MKK2 – Mitogen-activated protein kinase kinase 2 in Arabidopsis thaliana

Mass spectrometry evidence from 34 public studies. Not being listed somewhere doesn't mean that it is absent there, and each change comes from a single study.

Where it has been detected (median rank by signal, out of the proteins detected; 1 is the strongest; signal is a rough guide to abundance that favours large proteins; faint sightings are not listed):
rosette  no. 1500 of 3800 (3 studies, 970 to 2300)
seed  no. 2300 of 7800 (1 study)
shoot  no. 1900 of 5200 (4 studies, 690 to 3200)
cell suspension culture  no. 1900 of 4800 (1 study)
root  no. 2500 of 7100 (4 studies, 1200 to 3100)
seedling  no. 2100 of 5000 (8 studies, middle half 1900 to 2400)
leaf  no. 1700 of 3200 (5 studies, 1200 to 2000)
whole plant  no. 2200 of 4600 (5 studies, 1800 to 4500)

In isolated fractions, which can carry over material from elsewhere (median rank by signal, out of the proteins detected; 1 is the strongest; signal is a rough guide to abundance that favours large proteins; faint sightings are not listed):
seed, polysomes  no. 1300 of 6400 (1 study)
chloroplasts  no. 1100 of 3700 (1 study)
seed, monosomes  no. 1500 of 5900 (1 study)

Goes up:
pNHP1 line vs wild type [leaves of 28-day-old Arabidopsis thaliana plants]: 2× (n=3)
pNHP2 line vs wild type [leaves of 28-day-old Arabidopsis thaliana plants]: 1.9× (n=3)
snap33-1 mutant vs wild type [12-day-old Arabidopsis thaliana seedlings]: 1.5× (n=3)
var1-1 mutant vs wild type, under cold stress at 12 °C [whole Arabidopsis thaliana plants]: 1.8× (n=3)
nitrogen starvation vs control with nitrogen, in atg8 nine-gene mutant [Arabidopsis thaliana plants]: 1.7× (n=4)

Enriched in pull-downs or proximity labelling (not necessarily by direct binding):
MKK2-TurboID pull-down vs TurboID alone [streptavidin-enriched biotinylated proteins from aerial parts of estradiol-induced transgenic Arabidopsis thaliana plants]: 150× (n=3)
SAG101-YFP pull-down vs YFP alone [GFP-trap pull-downs from rosette leaves of Arabidopsis thaliana 6 h after Pf0-1 avrRps4 infiltration]: quantified only in SAG101 WT (n=4)
GFP-FREE1 pull-down vs GFP alone [anti-GFP pull-downs from Arabidopsis thaliana seedlings]: quantified only in GFP-FREE1 (n=3)
SWP73B-YFP pull-down vs YFP-only control [anti-GFP pull-downs from three-week-old Arabidopsis thaliana plants]: quantified only in SWP73B bait (n=6)